**Eps8l3 (Epidermal growth factor receptor kinase substrate 8-like protein 3) in Mus musculus [Q91WL0]**

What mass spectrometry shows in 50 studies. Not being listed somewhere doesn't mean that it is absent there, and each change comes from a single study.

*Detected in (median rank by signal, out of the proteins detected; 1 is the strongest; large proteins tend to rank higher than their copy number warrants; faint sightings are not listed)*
• intestinal organoids: rank 560 of 4600 (3 studies, 430 to 1100)
• colon epithelium (Mus musculus with Citrobacter rodentium): rank 680 of 6300 (1 study)
• feces (microbial community with Mus musculus): rank 280 of 720 (2 studies, 120 to 440)
• small intestine epithelium: rank 690 of 4200 (2 studies, 430 to 950)
• intestinal epithelial cells: rank 1000 of 7300 (1 study)
• feces: rank 390 of 990 (1 study)
• small intestine: rank 1000 of 6000 (2 studies, 870 to 1100)
• colon epithelial cells: rank 1000 of 5800 (4 studies, 570 to 1500)
• cecum: rank 930 of 4200 (1 study)
• ileum: rank 900 of 3800 (2 studies, 760 to 1000)
• intestine: rank 1300 of 6000 (4 studies, 580 to 1600)
• jejunum: rank 1200 of 4500 (4 studies, 590 to 1700)
• colonic mucus: rank 720 of 1500 (1 study)
• pancreatic cancer organoids: rank 1300 of 5100 (1 study)
• distal colon: rank 1400 of 6000 (1 study)
• large intestine: rank 1700 of 7300 (1 study)
• proximal colon: rank 1800 of 5900 (1 study)
• colon (Mus musculus with Citrobacter rodentium): rank 1900 of 4700 (1 study)
• colon absorptive progenitor cells: rank 1200 of 1600 (1 study)
• colon: rank 2100 of 4800 (7 studies, 980 to 3400)
• intestinal crypts: rank 2000 of 3800 (2 studies, 1600 to 2300)
• gastric epithelial cells: rank 2300 of 4400 (1 study)
• round spermatids: rank 2800 of 6100 (2 studies, 2400 to 3300)
• stomach: rank 3900 of 7400 (2 studies, 3600 to 4200)
• Paneth cells (Mus musculus with Salmonella enterica): rank 3100 of 4600 (1 study)
• testis: rank 3600 of 5900 (3 studies, 3400 to 5200)
• Paneth cells: rank 3200 of 4600 (1 study)

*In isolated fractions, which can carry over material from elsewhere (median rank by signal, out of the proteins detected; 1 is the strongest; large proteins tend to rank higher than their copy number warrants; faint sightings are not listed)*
• intestinal organoids, mitochondria: rank 310 of 2700 (1 study)

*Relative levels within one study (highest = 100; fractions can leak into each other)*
• small intestine 100, large intestine 50, stomach 20

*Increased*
• 24 h starvation vs untreated [cultured Kras-driven mouse cancer cells (PMXS vector control line)]: 1.4x (n=3)
• differentiated enterocyte-like state (Wnt inhibition with IWP-2) vs crypt-like state (Wnt stimulation with CHIR99021) [mini-gut organoids grown from mouse Lgr5+ intestinal stem cells in Matrigel]: 2.8x (n=3)
• differentiated (Wnt inhibition, IWP-2) vs crypt-like (Wnt stimulation, CHIR99021) [mini-gut organoids grown in Matrigel from mouse Lgr5+ intestinal stem cells]: 2.8x (n=3)
• 4-OHT-induced Cdk8 deletion (Cdk8/19 knockout) vs ethanol vehicle [small intestinal organoids from VillinCreER T2 Cdk8 flox/flox Cdk19 knockout mice]: 1.6x (n=3)
• dietary restriction vs ad libitum feeding [small intestinal crypts of young mice]: 1.7x (n=4)

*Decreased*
• DSS colitis day 10 vs healthy [decellularized extracellular matrix of colon from mice]: quantified only in healthy (n=5)
• wild-type C. rodentium-attached cells (6 dpi) vs uninfected [EpCAM+ colonic epithelial cells sorted from distal colon of C57BL/6 mice]: 2.4x (n=3)
• CRM12 C. rodentium-attached cells (6 dpi) vs uninfected [EpCAM+ colonic epithelial cells sorted from distal colon of C57BL/6 mice]: 2.2x (n=3)
• wild-type Citrobacter rodentium infection vs uninfected [intestinal epithelial cells isolated from the colon of mice]: 1.7x (n=2)

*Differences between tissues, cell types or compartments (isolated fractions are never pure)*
• epithelial cell-enriched fraction vs whole jejunum tissue [Mus musculus]: 2.2x higher (n=9)